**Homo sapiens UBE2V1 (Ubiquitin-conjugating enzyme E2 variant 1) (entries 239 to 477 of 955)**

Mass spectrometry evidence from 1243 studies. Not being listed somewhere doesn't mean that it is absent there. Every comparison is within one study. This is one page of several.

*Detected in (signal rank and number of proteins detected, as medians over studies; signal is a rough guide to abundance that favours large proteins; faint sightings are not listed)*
* HPAF-II cells  no. 510 of 2700 (3 studies, 500 to 2400)
* KARPAS-45 cells  no. 570 of 3400 (1 study)
* iPSC-derived neural stem cells (Homo sapiens with Dengue virus)  no. 380 of 1500 (1 study)
* CD8+ T cells  no. 510 of 2600 (3 studies, 430 to 550)
* SH-SY5Y cells  no. 840 of 7100 (14 studies, middle half 630 to 1200)
* honeycomb cyst airway  no. 590 of 3500 (1 study)
* SD-1 cells  no. 750 of 5700 (1 study)
* bone marrow stromal cells  no. 530 of 2800 (2 studies, 430 to 620)
* Huh7 cells  no. 840 of 7000 (12 studies, middle half 500 to 1300)
* SK-N-SH cells  no. 580 of 3300 (1 study)
* N/TERT keratinocytes  no. 680 of 4700 (1 study)
* SiHa cells (Homo sapiens with Human papillomavirus type 16)  no. 630 of 3900 (1 study)
* bone marrow plasma cells  no. 710 of 4900 (2 studies, 590 to 820)
* NCI-H838 cells  no. 560 of 3100 (1 study)
* tear fluid  no. 550 of 3000 (5 studies, 400 to 1400)
* SK-N-BE(2) cells (Homo sapiens with Human alphaherpesvirus 3)  no. 760 of 5600 (1 study)
* cultured cancer cells  no. 930 of 8300 (1 study)
* myoblasts (Homo sapiens with Zika virus)  no. 580 of 3300 (1 study)
* thyroid gland  no. 540 of 2800 (2 studies, 510 to 580)
* HPAC cells  no. 480 of 2200 (2 studies, 370 to 580)
* induced regulatory T cells  no. 600 of 3500 (1 study)
* RPTEC/TERT1 cells  no. 590 of 3300 (2 studies, 580 to 600)
* LOUCY cells  no. 620 of 3600 (1 study)
* myoblasts  no. 530 of 2700 (2 studies, 460 to 600)
* OCI-AML5 cells  no. 790 of 5900 (1 study)
* UT-7 cells  no. 790 of 5900 (1 study)
* BxPC-3 cells  no. 500 of 2400 (1 study)
* amnion  no. 480 of 2100 (1 study)
* HPDE cells  no. 530 of 2500 (1 study)
* primary hepatocytes  no. 770 of 5400 (2 studies, 720 to 820)
* OCI-AML3 cells  no. 690 of 4300 (3 studies, 230 to 1100)
* platelets  no. 630 of 3500 (5 studies, 180 to 970)
* tumor pericytes  no. 790 of 5600 (1 study)
* QBI-293 cells  no. 890 of 7000 (1 study)
* MDA-MB-231 cells  no. 690 of 4100 (36 studies, middle half 510 to 1200)
* neural stem cells  no. 980 of 8400 (2 studies, 940 to 1000)
* iPSC-derived macrophages  no. 720 of 4500 (4 studies, 470 to 2900)
* SKM-1 cells  no. 830 of 6000 (1 study)
* SEM cells  no. 970 of 8100 (1 study)
* H226 cells  no. 600 of 3100 (1 study)
* SW620 cells  no. 760 of 5000 (6 studies, 330 to 1400)
* fibroblasts  no. 880 of 6800 (5 studies, 380 to 1200)
* trophectoderm stem cells  no. 590 of 3000 (1 study)
* cytotrophoblast progenitor cells  no. 580 of 2900 (1 study)
* 2102Ep cells  no. 610 of 3200 (1 study)
* activated CD4+ T cells  no. 640 of 3400 (1 study)
* NCI-H1650 cells  no. 630 of 3300 (1 study)
* Caki-2 cells  no. 620 of 3300 (1 study)
* RD cells (Homo sapiens with Enterovirus A71)  no. 560 of 2600 (1 study)
* DKFZ-BT40 cells  no. 830 of 5600 (1 study)
* SK-MEL-239 cells  no. 750 of 4700 (1 study)
* A431/CCKBR cells  no. 660 of 3500 (1 study)
* MCF10A cells  no. 640 of 3300 (8 studies, middle half 560 to 1300)
* U251 cells  no. 820 of 5400 (3 studies, 320 to 890)
* brainstem organoids  no. 610 of 3000 (1 study)
* soleus muscle  no. 850 of 5800 (1 study)
* entorhinal cortex  no. 770 of 4800 (1 study)
* BeWo b30 cells  no. 710 of 4000 (1 study)
* HFF-1 cells (Homo sapiens with Monkeypox virus)  no. 620 of 3000 (1 study)
* HSC-6 cells  no. 640 of 3200 (1 study)
* EBC-1 cells  no. 800 of 5000 (2 studies, 510 to 1100)
* Hs 578T cells  no. 840 of 5500 (1 study)
* occipital cortex  no. 700 of 3800 (1 study)
* iPSC-derived neural stem cells (Homo sapiens with Zika virus)  no. 440 of 1500 (1 study)
* LNCaP AI cells  no. 930 of 6700 (1 study)
* skeletal muscle  no. 590 of 2700 (11 studies, middle half 370 to 870)
* Jurkat cells  no. 800 of 5000 (16 studies, middle half 570 to 1400)
* PLB-985 cells  no. 870 of 5900 (1 study)
* AMO-1 cells  no. 720 of 3900 (2 studies, 560 to 870)
* KCNR cells  no. 1100 of 8700 (1 study)
* mesenchymal stem cells  no. 900 of 6300 (3 studies, 610 to 3000)
* esophageal epithelium  no. 570 of 2500 (1 study)
* PEER cells  no. 670 of 3400 (1 study)
* HEK293T cells (Homo sapiens with Human immunodeficiency virus 2)  no. 330 of 810 (1 study)
* subplate  no. 330 of 830 (1 study)
* 451Lu cells  no. 720 of 4000 (1 study)
* myotubes  no. 580 of 2500 (3 studies, 370 to 1200)
* buccal epithelial cells  no. 240 of 440 (1 study)
* HaCaT cells (Homo sapiens with Human alphaherpesvirus 1)  no. 880 of 5800 (1 study)
* ocular surface  no. 460 of 1600 (1 study)
* ascending colon  no. 550 of 2300 (1 study)
* trophoblast stem cells  no. 770 of 4400 (1 study)
* tonsil  no. 700 of 3600 (2 studies, 620 to 790)
* fibroblasts (Homo sapiens with Murine respirovirus)  no. 1000 of 7300 (1 study)
* P12-ICHIKAWA cells  no. 680 of 3300 (1 study)
* cerebral organoids  no. 840 of 5100 (8 studies, middle half 660 to 1300)
* seminal vesicle  no. 510 of 1800 (1 study)
* A1847 cells  no. 790 of 4400 (1 study)
* DAOY cells  no. 1000 of 7000 (1 study)
* differentiated neural progenitor cells  no. 920 of 5900 (1 study)
* neural stem cell spheroids  no. 620 of 2600 (1 study)
* WM-266-4 cells  no. 590 of 2500 (1 study)
* heart  no. 710 of 3500 (4 studies, 550 to 1200)
* A549 cells (Homo sapiens with Influenza B virus)  no. 880 of 5300 (1 study)
* ACHN cells  no. 700 of 3400 (1 study)
* BT-549 cells  no. 840 of 4800 (3 studies, 230 to 970)
* brown adipocytes  no. 670 of 3100 (1 study)
* NCI-H1975 cells  no. 900 of 5500 (2 studies, 840 to 970)
* Merkel cell carcinoma xenograft tumor (Homo sapiens with Mus musculus)  no. 1300 of 11000 (1 study)
* A-498 cells  no. 890 of 5300 (2 studies, 620 to 1200)
* A549 cells  no. 960 of 6200 (25 studies, middle half 570 to 1600)
* 3D intestinal model  no. 400 of 1100 (1 study)
* intermediate monocytes  no. 780 of 4100 (1 study)
* HCC38 cells  no. 380 of 960 (1 study)
* HAP1 cells  no. 1000 of 6700 (10 studies, middle half 730 to 1700)
* RPE1 cells  no. 680 of 3000 (5 studies, 320 to 2300)
* A549-ACE2 cells (Homo sapiens with Severe acute respiratory syndrome coronavirus 2)  no. 910 of 5400 (2 studies, 390 to 1400)
* U2OS cells  no. 870 of 5000 (19 studies, middle half 520 to 2100)
* HSB-2 cells  no. 720 of 3300 (1 study)
* DKFZ-BT66 cells  no. 940 of 5700 (1 study)
* LS1034 cells  no. 1100 of 7900 (1 study)
* Mast97 cells  no. 1200 of 8700 (1 study)
* nasal secretions  no. 470 of 1400 (1 study)
* KM12 cells  no. 1000 of 6700 (1 study)
* alveolar type 2 epithelial cells  no. 640 of 2600 (1 study)
* A549-ACE2 cells  no. 930 of 5400 (2 studies, 380 to 1500)
* synovial fibroblasts  no. 590 of 2200 (3 studies, 200 to 850)
* podocytes  no. 650 of 2700 (2 studies, 560 to 740)
* alveoli  no. 470 of 1400 (1 study)
* monocyte-derived macrophages  no. 960 of 5700 (7 studies, 660 to 1800)
* breast tumor  no. 860 of 4600 (3 studies, 310 to 1100)
* SW1463 cells  no. 1200 of 8600 (1 study)
* MOLT-16 cells  no. 740 of 3400 (1 study)
* pancreatic duct-like organoids  no. 900 of 5000 (2 studies, 770 to 1000)
* colon  no. 760 of 3500 (8 studies, middle half 700 to 940)
* fibroblastic foci  no. 660 of 2700 (1 study)
* retinal pigment epithelium  no. 1100 of 7100 (1 study)
* T47D cells  no. 840 of 4300 (6 studies, 440 to 1200)
* A549 cells (Homo sapiens with Severe acute respiratory syndrome coronavirus 2)  no. 770 of 3600 (3 studies, 760 to 2000)
* C1R cells  no. 610 of 2200 (1 study)
* wound fluid  no. 360 of 750 (1 study)
* MAST109 cells  no. 1200 of 8700 (1 study)
* 293T cells  no. 960 of 5400 (2 studies, 770 to 1100)
* meninges  no. 640 of 2400 (1 study)
* SF188 cells  no. 690 of 2800 (1 study)
* CD34+ hematopoietic stem/progenitor cells  no. 1100 of 7000 (1 study)
* adrenal gland  no. 920 of 4900 (2 studies)
* Capan-2 cells  no. 640 of 2400 (3 studies, 510 to 2700)
* lymph node perfusate  no. 500 of 1500 (1 study)
* pancreatic stellate cells  no. 670 of 2600 (2 studies, 360 to 980)
* sputum  no. 550 of 1800 (2 studies, 380 to 730)
* Purkinje cells  no. 760 of 3400 (1 study)
* trigeminal ganglion  no. 630 of 2300 (1 study)
* carotid atherosclerotic plaque  no. 880 of 4400 (1 study)
* differentiated SH-SY5Y cells  no. 480 of 1300 (1 study)
* TEX cells  no. 1100 of 6800 (1 study)
* 293T cells (Homo sapiens with Severe acute respiratory syndrome coronavirus 2)  no. 1100 of 7600 (1 study)
* carotid artery  no. 260 of 370 (1 study)
* MIA PaCa-2 cells  no. 940 of 5000 (12 studies, middle half 520 to 1500)
* colorectal tumor  no. 850 of 4000 (5 studies, 570 to 1600)
* appendix  no. 600 of 2000 (1 study)
* AGS cells  no. 970 of 5300 (3 studies, 180 to 1200)
* CuFi-5 cells  no. 820 of 3700 (1 study)
* peripheral blood leukocytes  no. 860 of 4100 (1 study)
* organotypic epidermis  no. 1100 of 6700 (1 study)
* gastric tumor tissue  no. 520 of 1500 (1 study)
* meningioma  no. 630 of 2100 (1 study)
* left ventricle myocardium  no. 580 of 1800 (2 studies, 300 to 860)
* fibroblasts (Homo sapiens with human cytomegalovirus)  no. 1100 of 6600 (1 study)
* A549 cells (Homo sapiens with Influenza A virus)  no. 1200 of 7100 (4 studies, 870 to 4300)
* HK-2 cells  no. 930 of 4600 (2 studies, 180 to 1700)
* pancreas  no. 700 of 2600 (5 studies, 580 to 1100)
* CD4+ CAR-T cells  no. 980 of 5100 (1 study)
* LNCaP-abl cells  no. 600 of 1900 (1 study)
* adipocytes  no. 840 of 3700 (2 studies, 260 to 1400)
* skin mast cells  no. 750 of 2900 (1 study)
* DLD-1 cells  no. 900 of 4200 (8 studies, middle half 620 to 1200)
* blood platelets  no. 600 of 1900 (2 studies, 290 to 920)
* colon mucosa  no. 850 of 3700 (4 studies, 720 to 1200)
* ML-2 cells  no. 1100 of 5800 (1 study)
* bronchial epithelial cells  no. 840 of 3600 (2 studies, 350 to 1300)
* prostate cancer cells  no. 1300 of 8400 (2 studies, 580 to 2000)
* air-liquid interface bronchial epithelial cultures (Homo sapiens with Rhinovirus C)  no. 610 of 1900 (1 study)
* foreskin fibroblasts  no. 1000 of 5100 (2 studies, 640 to 1400)
* cerebellar cortex  no. 480 of 1100 (2 studies, 270 to 680)
* HaCaT cells  no. 660 of 2200 (8 studies, middle half 630 to 760)
* naive pluripotent stem cells  no. 920 of 4300 (1 study)
* MO3.13 cells  no. 690 of 2400 (2 studies, 560 to 830)
* ovary  no. 670 of 2300 (1 study)
* SUIT-2.028 cells  no. 590 of 1700 (1 study)
* UMRC-2 cells  no. 700 of 2400 (1 study)
* striatum  no. 410 of 840 (1 study)
* epidermis  no. 540 of 1400 (2 studies, 370 to 710)
* iPSC-derived cardiomyocytes  no. 960 of 4600 (4 studies, 660 to 1300)
* OCI cells  no. 760 of 2900 (1 study)
* spleen  no. 810 of 3200 (1 study)
* distal colon  no. 570 of 1600 (1 study)
* testicular peritubular cells  no. 720 of 2600 (2 studies, 480 to 980)
* C-33 A cells  no. 530 of 1400 (1 study)
* cardiac organoids  no. 1000 of 5200 (2 studies, 760 to 1300)
* proximal colon  no. 570 of 1600 (1 study)
* HEK293T cells  no. 1100 of 5300 (40 studies, middle half 530 to 1700)
* enteroids  no. 1200 of 6300 (1 study)
* visceral adipose tissue  no. 700 of 2300 (3 studies, 470 to 1500)
* heart left ventricle  no. 960 of 4300 (4 studies, 790 to 1500)
* liver  no. 1000 of 4700 (17 studies, middle half 840 to 1100)
* nasal epithelium ALI culture  no. 960 of 4300 (1 study)
* SK-MEL-28 cells  no. 1200 of 7000 (2 studies, 630 to 1800)
* 3D intestinal model (Homo sapiens with Entamoeba histolytica)  no. 520 of 1200 (1 study)
* iPSC-derived podocytes  no. 870 of 3400 (1 study)
* adipose tissue mast cells  no. 810 of 3000 (1 study)
* OE33 cells  no. 1100 of 5500 (1 study)
* AC16 cells (Homo sapiens with Severe acute respiratory syndrome coronavirus 2)  no. 990 of 4400 (1 study)
* BEAS-2B cells  no. 1100 of 5100 (2 studies, 420 to 1700)
* OCI-AML2 cells  no. 1100 of 5200 (2 studies, 780 to 1400)
* frontal lobe  no. 820 of 3000 (1 study)
* nasal epithelium ALI culture (Homo sapiens with Severe acute respiratory syndrome coronavirus 2)  no. 990 of 4300 (1 study)
* pericytes (Homo sapiens with Human immunodeficiency virus 1 with Severe acute respiratory syndrome coronavirus 2)  no. 1200 of 6500 (1 study)
* leukocytes  no. 450 of 880 (1 study)
* WI-38 cells  no. 760 of 2500 (1 study)
* premotor cortex  no. 920 of 3700 (1 study)
* OVCAR-8 cells  no. 1200 of 6300 (2 studies, 590 to 1800)
* Huh7 cells (Homo sapiens with Severe acute respiratory syndrome coronavirus 2)  no. 1200 of 5900 (2 studies, 1000 to 1300)
* terminal ileum  no. 600 of 1500 (1 study)
* B cells  no. 820 of 2900 (3 studies, 430 to 1100)
* medulloblastoma  no. 1400 of 7700 (2 studies, 940 to 1800)
* bone marrow mesenchymal stromal cells  no. 1100 of 4800 (2 studies, 590 to 1600)
* ChiPS4 cells  no. 960 of 3900 (1 study)
* pancreatic ductal adenocarcinoma cells  no. 590 of 1400 (1 study)
* HepaRG cells  no. 750 of 2300 (2 studies, 670 to 840)
* RERF-LC-KJ cells  no. 900 of 3300 (1 study)
* infected red blood cells (Plasmodium falciparum with Homo sapiens)  no. 690 of 1900 (1 study)
* MKN cells  no. 750 of 2200 (1 study)
* intestine  no. 770 of 2400 (2 studies, 670 to 870)
* Huh7 cells (Homo sapiens with Zika virus)  no. 670 of 1800 (1 study)
* sonicate fluid  no. 690 of 1900 (2 studies, 370 to 1000)
* Caki-1 cells  no. 840 of 2800 (2 studies, 590 to 1100)
* BT-20 cells  no. 1000 of 4000 (1 study)
* EGI-1 cells  no. 1200 of 5800 (1 study)
* interventricular septum  no. 1200 of 5400 (1 study)
* HK-2 cells (Homo sapiens with Severe acute respiratory syndrome coronavirus 2)  no. 1100 of 4300 (1 study)
* medial ganglionic eminence  no. 440 of 760 (1 study)
* SU.86.86 cells  no. 1400 of 7900 (1 study)
* HFFF-TERT fibroblasts (Homo sapiens with Human betaherpesvirus 5)  no. 1300 of 7000 (2 studies, 1300 to 1400)
* U-87 MG cells  no. 880 of 3000 (3 studies, 340 to 1600)
* SW480 and SW620 cells  no. 980 of 3700 (1 study)
* Calu-3 cells (Homo sapiens with Severe acute respiratory syndrome coronavirus 2)  no. 1400 of 7400 (3 studies, 790 to 1500)
* Huh7 cells (Homo sapiens with Poliovirus)  no. 680 of 1800 (1 study)
* MRC-5 cells  no. 960 of 3500 (1 study)